## Caenorhabditis elegans pas-5 (Proteasome subunit alpha type-5)

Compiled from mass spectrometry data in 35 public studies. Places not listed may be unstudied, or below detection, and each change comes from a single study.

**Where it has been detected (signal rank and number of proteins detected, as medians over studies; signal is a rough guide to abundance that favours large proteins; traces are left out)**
embryo; rank 120 of 1900 (1 study)
dauer larva; rank 200 of 3100 (1 study)
gravid adult; rank 240 of 3400 (1 study)
gonad; rank 210 of 2500 (1 study)
young adult; rank 240 of 3000 (4 studies, 220 to 540)
whole organism; rank 300 of 4100 (6 studies, 210 to 420)
whole body; rank 360 of 4900 (10 studies, middle half 240 to 440)
whole animal; rank 380 of 4700 (4 studies, 190 to 480)
larva; rank 330 of 3300 (1 study)
whole worm; rank 280 of 1400 (1 study)
germline; rank 200 of 720 (1 study)
L4 larva; rank 540 of 3800 (2 studies, 470 to 600)
intestine; rank 400 of 2100 (1 study)
adult worm; rank 520 of 2100 (1 study)

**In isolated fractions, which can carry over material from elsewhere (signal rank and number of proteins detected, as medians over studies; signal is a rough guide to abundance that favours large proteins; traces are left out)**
whole-animal lysate, soluble fraction; rank 260 of 4000 (1 study)
whole animal, insoluble fraction; rank 290 of 3900 (1 study)
whole-animal lysate, insoluble fraction; rank 300 of 2700 (1 study)
L4 larva, mitochondria; rank 730 of 5900 (1 study)
whole animal, polysomes; rank 620 of 2900 (1 study)

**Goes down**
insoluble fraction of lysate from non-synchronized hsp-17 deletion Caenorhabditis elegans heated at 37 °C | added Hsp16.2 vs no added chaperone | 2.5x (n=4)

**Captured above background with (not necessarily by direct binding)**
TurboID proximity-labelling pull-downs from adult Caenorhabditis elegans | TurboID::PRG-1 pull-down vs TurboID::PIE-1 3'UTR control | 2.7x (n=3)
TurboID proximity-labelling pull-downs from adult Caenorhabditis elegans | TurboID::NPP-14 pull-down vs TurboID::PIE-1 3'UTR control | 3.2x (n=3)

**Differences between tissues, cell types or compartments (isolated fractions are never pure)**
Caenorhabditis elegans | gonad vs intestine, single-worm tissue | 1.7x higher (n=6)
Caenorhabditis elegans | gonad vs intestine | 1.8x higher (n=3)